Mus musculus Saraf – Store-operated calcium entry-associated regulatory factor

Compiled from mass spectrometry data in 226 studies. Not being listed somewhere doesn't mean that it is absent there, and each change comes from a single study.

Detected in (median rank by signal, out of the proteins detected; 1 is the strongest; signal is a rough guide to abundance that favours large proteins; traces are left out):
- Hepa 1-6 cells [rank 460 of 7800 (1 study)]
- induced regulatory T cells [rank 760 of 3800 (1 study)]
- quadriceps muscle [rank 1000 of 4200 (2 studies)]
- Neuro-2a cells [rank 1500 of 6900 (3 studies, 1200 to 1900)]
- MII oocytes [rank 1400 of 5200 (2 studies, 970 to 1800)]
- gastrocnemius muscle [rank 1500 of 4300 (2 studies, 1200 to 1800)]
- late 1-cell embryo [rank 1700 of 5200 (2 studies, 1600 to 1800)]
- pancreatic islets [rank 2300 of 7200 (4 studies, 1700 to 5600)]
- CD4+ T cells [rank 2300 of 7200 (4 studies, 1900 to 3600)]
- liver-recruited macrophages [rank 1900 of 4600 (1 study)]
- thoracic aorta [rank 2400 of 7900 (1 study)]
- brain endothelial cells [rank 2100 of 4900 (2 studies, 1600 to 2500)]
- glomerulus [rank 2400 of 6200 (4 studies, 1900 to 3600)]
- colon [rank 2600 of 7500 (1 study)]
- sperm [rank 2100 of 4600 (2 studies, 1600 to 2500)]
- astrocytes [rank 2400 of 6200 (1 study)]
- naive CD4+ T cells [rank 2000 of 4200 (2 studies, 1700 to 2200)]
- cultured microglia [rank 2700 of 7000 (1 study)]
- liver sinusoidal endothelial cells [rank 2600 of 6500 (1 study)]
- naive CD8+ T cells [rank 2200 of 4700 (2 studies, 1900 to 2500)]
- glomeruli [rank 3200 of 9700 (1 study)]
- heart left ventricle [rank 2300 of 5100 (1 study)]
- testis [rank 3200 of 9600 (2 studies, 840 to 5600)]
- posterior presomitic mesoderm [rank 2900 of 7400 (1 study)]
- LM3 cells [rank 2500 of 5800 (1 study)]
- dorsal root ganglion [rank 3200 of 8800 (2 studies, 3100 to 3200)]
- kidney glomerulus [rank 3200 of 8800 (1 study)]
- hepatocytes [rank 2900 of 7100 (2 studies, 2800 to 3000)]
- mesangial cells [rank 2000 of 3500 (1 study)]
- lymph node T cells [rank 2900 of 7000 (1 study)]
- forebrain excitatory neurons [rank 2400 of 4700 (1 study)]
- podocytes [rank 2600 of 5500 (2 studies, 2200 to 3000)]
- microglia [rank 2800 of 6300 (7 studies, 2200 to 3400)]
- somites [rank 3100 of 7500 (1 study)]
- gastric epithelial cells [rank 2400 of 4400 (1 study)]
- adipose tissue [rank 3000 of 6500 (1 study)]
- kidney tubules [rank 2900 of 6100 (2 studies, 2700 to 3100)]
- inhibitory forebrain neurons [rank 2300 of 3800 (1 study)]
- submandibular gland [rank 2300 of 3900 (1 study)]
- CD8+ T cells [rank 3000 of 6700 (9 studies, middle half 2500 to 3500)]
- anterior presomitic mesoderm [rank 3200 of 7500 (1 study)]
- right ventricle [rank 2600 of 4800 (2 studies, 2400 to 2700)]
- subcutaneous adipose tissue [rank 3500 of 8700 (1 study)]
- left ventricle [rank 2700 of 4800 (3 studies, 2600 to 2700)]
- jejunum [rank 3400 of 7600 (2 studies, 1500 to 5300)]
- heart [rank 2600 of 4600 (12 studies, middle half 2200 to 3300)]
- visceral adipose tissue [rank 3600 of 8700 (1 study)]
- glomerular endothelial cells [rank 2500 of 4000 (1 study)]
- epididymal white adipose tissue [rank 3200 of 6700 (2 studies, 2400 to 4100)]
- spinal cord stem cell cultures [rank 3500 of 7700 (1 study)]
- liver [rank 3000 of 5800 (31 studies, middle half 2600 to 3600)]
- thymus [rank 3500 of 7900 (2 studies, 3400 to 3700)]
- cytotoxic T cells [rank 3300 of 6800 (3 studies, 2400 to 3900)]
- cardiomyocytes [rank 3000 of 5800 (2 studies, 2500 to 3600)]
- immortalized macrophages [rank 2800 of 4900 (1 study)]
- γδT17 cells [rank 3100 of 6100 (1 study)]
- pancreas [rank 3500 of 7400 (2 studies, 3200 to 3800)]
- sublingual gland [rank 2500 of 3900 (1 study)]
- T cells [rank 3400 of 6800 (2 studies, 2400 to 4300)]
- MIN6 cells [rank 3800 of 8300 (1 study)]
- B16 cells [rank 3100 of 5600 (1 study)]
- embryonic stem cells [rank 3100 of 5600 (3 studies, 1200 to 5100)]
- natural killer cells [rank 2900 of 4600 (1 study)]
- hippocampal neurons [rank 3600 of 7300 (2 studies, 2800 to 4400)]
- immortalized bone marrow-derived macrophages [rank 3000 of 4900 (1 study)]
- lung [rank 3800 of 8200 (6 studies, 2900 to 5800)]
- lung fibroblasts [rank 3600 of 7100 (1 study)]
- activated CD4+ T cells [rank 2900 of 4400 (1 study)]
- macrophages [rank 3200 of 5500 (2 studies, 3100 to 3300)]
- ML-1 cells [rank 3700 of 7000 (1 study)]
- ovary [rank 3400 of 5900 (1 study)]
- brown adipose tissue [rank 3400 of 6000 (5 studies, 2600 to 4200)]
- sciatic nerve [rank 3700 of 6700 (4 studies, 2100 to 4300)]
- brain [rank 3600 of 6500 (10 studies, middle half 3000 to 4700)]
- NIH-3T3 cells [rank 3800 of 6800 (1 study)]
- primary neurons [rank 4400 of 9200 (1 study)]
- embryonic fibroblasts [rank 4000 of 7700 (7 studies, 240 to 5400)]
- colon epithelium (Mus musculus with Citrobacter rodentium) [rank 3600 of 6300 (1 study)]
- splenic red pulp macrophages [rank 3700 of 6400 (1 study)]
- forebrain [rank 4000 of 7600 (1 study)]
- late 2-cell embryo [rank 3400 of 5200 (2 studies, 3200 to 3600)]
- bone marrow-derived macrophages [rank 3800 of 6300 (5 studies, 2500 to 4900)]
- colon epithelial cells [rank 4000 of 7300 (2 studies, 3800 to 4200)]
- NSC-34 cells [rank 3800 of 6300 (1 study)]
- gonadal white adipocytes [rank 4300 of 7600 (1 study)]
- mast cells [rank 4000 of 6600 (1 study)]
- fibroblasts [rank 4400 of 7900 (1 study)]
- spinal cord macrophages [rank 4500 of 8400 (1 study)]
- kidney [rank 4000 of 6700 (7 studies, 1600 to 5100)]
- IMG microglial cells [rank 4400 of 7700 (2 studies, 3100 to 5600)]
- hippocampus [rank 4100 of 6600 (5 studies, 3500 to 5000)]
- LLC cells [rank 3700 of 5500 (1 study)]
- retina [rank 4300 of 7300 (3 studies, 3600 to 4800)]
- subcutaneous white adipose tissue [rank 4200 of 6900 (2 studies, 3900 to 4500)]
- stomach [rank 4400 of 7700 (1 study)]
- skeletal muscle [rank 4100 of 6600 (2 studies, 2600 to 5700)]
- hepatoma cells [rank 4700 of 8600 (1 study)]
- B16-F10 cells [rank 4400 of 7400 (1 study)]
- cerebellum [rank 4200 of 6900 (3 studies, 3700 to 4600)]
- prefrontal cortex [rank 4000 of 6200 (1 study)]
- E0771 cells [rank 4000 of 6000 (1 study)]
- peritoneal macrophages [rank 4200 of 6800 (1 study)]
- Th2 cells [rank 4400 of 7200 (1 study)]
- thalamus [rank 4900 of 8800 (1 study)]
- muscle stem cells [rank 4000 of 5800 (2 studies, 3300 to 4600)]
- cerebral cortex [rank 4400 of 6800 (4 studies, 3300 to 5300)]
- tenocytes [rank 4200 of 6200 (1 study)]
- bone marrow inflammatory monocytes [rank 4500 of 6700 (1 study)]
- cortical neurons [rank 4800 of 7700 (2 studies, 4300 to 5400)]
- BV-2 cells [rank 5100 of 8100 (1 study)]
- striatum [rank 5200 of 7800 (3 studies, 3400 to 5300)]

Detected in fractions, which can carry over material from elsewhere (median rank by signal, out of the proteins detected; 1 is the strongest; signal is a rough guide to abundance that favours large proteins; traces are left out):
- brain microvessels, microvascular fragments [rank 920 of 9100 (1 study)]
- lung, extracellular vesicles [rank 1000 of 3600 (1 study)]
- liver, nuclear extract [rank 1500 of 6500 (1 study)]
- bone marrow, membranes [rank 2300 of 8900 (1 study)]

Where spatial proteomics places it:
- endoplasmic reticulum and golgi apparatus [E14TG2a cells]

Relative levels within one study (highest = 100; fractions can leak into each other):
- MII oocytes 100, late 1-cell embryo 94, blastocyst 56, morula 38, down to 4-cell embryo 24
- microglia 100, cultured microglia 82, BV-2 cells 14
- liver 100, kidney 76, brain 54
- dorsal root ganglion 100, dorsal spinal cord 61, sciatic nerve 57, paw skin 29

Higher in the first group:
- Acly shRNA knockdown vs control [mouse C3H10T1/2 cells]: 1.8-fold (n=3)
- CYLD-deficient vs wild-type, day 3 of reprogramming [mouse embryonic fibroblasts and early iPSC colonies during reprogramming with Yamanaka factors]: 2.2-fold (n=3)
- CYLD-deficient vs wild-type, day 4 of reprogramming [mouse embryonic fibroblasts and early iPSC colonies during reprogramming with Yamanaka factors]: 1.5-fold (n=3)
- LB100 vs control shRNA without drug, both after 3 h telomere uncapping at 37 °C [TRF2ts Trf2-/-;p53-/- mouse embryonic fibroblasts]: 1.7-fold (n=3)
- high-fat diet and L-NAME vs standard chow diet [left ventricle of adult mice]: 1.5-fold (n=5)
- high-fat diet vs chow diet, both vehicle-treated [liver tissue of adult male C57BL/6N mice on a high-fat diet vs liver tissue of adult male C57BL/6N mice on a chow diet]: 3.1-fold (n=3)
- high-fat diet vs chow diet, both vehicle-treated [ultrapure mitochondria isolated from liver of adult male C57BL/6N mice on a high-fat diet vs ultrapure mitochondria isolated from liver of adult male C57BL/6N mice on a chow diet]: 5.5-fold (n=3)
- advanced NASH (fibrotic) vs normal [liver of mice]: 1.8-fold (n=8)
- osmotic stress (sucrose 450 mosm/L, 24 h) vs control medium, both mock transfected [mouse embryonic fibroblast (MEF) cells]: 3.8-fold (n=5)
- osmotic stress (sucrose 450 mosm/L, 24 h) vs control medium, both Bpgm knockdown [mouse embryonic fibroblast (MEF) cells]: 4.2-fold (n=5)
- tirapazamine-resistant subline (kept in 5 µM tirapazamine) vs parental line [mouse MH22a hepatoma cells]: 1.4-fold (n=3)
- beta-cell Vps41 knockout vs floxed control [pancreatic islets of female mice]: 2.1-fold (n=3)
- 24 h 2D culture of primary hepatocytes vs whole liver [primary hepatocytes isolated from liver of adult male C57BL/6NTac mice and 2D-cultured vs liver of adult male C57BL/6NTac mice]: quantified only in Cultured 24 h (n=8)
- ERK inhibitor (24 h) vs DMSO [primary myoblasts isolated from mouse gastrocnemius muscle and expanded in culture]: 2-fold (n=3)
- 4 weeks vs 1 week of age [spleen of C57BL/6J mice]: 1.5-fold (n=10)

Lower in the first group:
- FOXK1 overexpression vs empty vector, both activated with CD3/CD28 for 48 h [primary CD4+ T cells from mice transduced with a Foxk1 vector vs primary CD4+ T cells from mice transduced with an empty vector]: 1.5-fold (n=4)
- SGC-0946 vs DMSO [mouse CD8 T cells activated and expanded in culture for 8 days]: 1.5-fold (n=4)
- wild-type C. rodentium-attached cells (6 dpi) vs uninfected [EpCAM+ colonic epithelial cells sorted from distal colon of C57BL/6 mice]: 1.4-fold (n=3)
- CRM12 C. rodentium-attached cells (6 dpi) vs uninfected [EpCAM+ colonic epithelial cells sorted from distal colon of C57BL/6 mice]: 1.4-fold (n=3)
- Usp30 knockout vs wild type, both restimulated with anti-CD3 for 4.5 h [in vitro activated cytotoxic T lymphocytes from mouse, maintained in IL-2]: 1.9-fold (n=4)
- untreated culture for 12 h vs 0 h [cultured early preimplantation embryos of mice]: 3.3-fold (n=2)
- 200 nM halofuginone (5 h) vs untreated, in eIF2α S/S cells [mouse embryonic fibroblasts with wild-type eIF2α (S/S)]: 1.5-fold (n=2)
- 200 nM halofuginone (5 h) vs untreated, in eIF2α A/A cells [mouse embryonic fibroblasts with non-phosphorylatable eIF2α (S51A, A/A)]: 1.5-fold (n=2)
- LPS (24 h) vs untreated, in wild type cells [immortalized adult-derived mouse microglial (IMG) cells]: 1.6-fold (n=3)
- LPS (24 h) vs untreated, in Kdm5b knockout cells [immortalized adult-derived mouse microglial (IMG) cells]: 1.6-fold (n=3)
- LPS (6 h) vs untreated [immortalized mouse macrophages (wild type)]: 1.7-fold (n=3)
- LPS (24 h) vs untreated [immortalized mouse macrophages (wild type)]: 1.7-fold (n=3)
- LPS (6 h) vs untreated, in MARCKS knockout cells [immortalized mouse macrophages with CRISPR MARCKS knockout]: 2.5-fold (n=3)
- LPS (24 h) vs untreated, in MARCKS knockout cells [immortalized mouse macrophages with CRISPR MARCKS knockout]: 2.4-fold (n=3)
- late 2-cell embryo vs late 1-cell embryo [mouse oocytes and preimplantation embryos]: 3.3-fold (n=3)
- NPLC0393 vs no NPLC0393, both with CCl4 [liver of male C57BL/6 mice]: 1.6-fold (n=3)
- hepatocyte Tsc1 knockout with RagA GTP vs wild type [livers of adult female mice after 24 h fasting]: 1.5-fold (n=4)
- CpG vs mock [MutuDC dendritic cell line from mouse]: 1.5-fold (n=3)
- chronic hypoxia vs standard chow diet (normoxia) [right ventricle of adult mice]: 1.6-fold (n=4)
- smooth muscle-specific LRP1 knockout vs wild type [superior mesenteric artery of 14-week-old mice]: quantified only in wild type (n=4)

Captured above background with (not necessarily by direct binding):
- Twinkle-K320E-APEX2 vs empty vector [APEX2 proximity-labelling streptavidin pull-downs from mouse C2C12 myoblasts]: quantified only in K320E-APEX2 (n=3)
- TurboID pull-down vs general negative control [TurboID streptavidin pull-downs from mouse embryonic fibroblast cells]: 2.7-fold (n=5)
- anti-DDX41 pull-down from wild-type vs IgG control pull-down [anti-DDX41 or IgG immunoprecipitates from mouse retina]: quantified only in WT DDX41 IP (n=4)

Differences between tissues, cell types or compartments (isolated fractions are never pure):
- isolated brain endothelial cells vs full brain tissue [Mus musculus]: 2-fold higher (n=4)
- dorsal spinal cord vs dorsal root ganglia [Mus musculus]: 1.6-fold lower (n=6)
- kidney vs brain [Mus musculus]: 1.4-fold higher (n=2)
- kidney vs liver, ZT4 [Mus musculus nuclear extract]: 2.6-fold lower (n=3)
- kidney vs liver, ZT7 [Mus musculus nuclear extract]: 2.1-fold lower (n=3)
- kidney vs liver, ZT10 [Mus musculus nuclear extract]: 2-fold lower (n=3)
- liver vs brain [Mus musculus]: 1.6-fold higher (n=2)
- liver vs brain [Mus musculus]: 1.8-fold higher (n=2)
- lung vs liver, ZT7 [Mus musculus nuclear extract]: 2.1-fold lower (n=3)
- lung vs liver, ZT10 [Mus musculus nuclear extract]: 2-fold lower (n=3)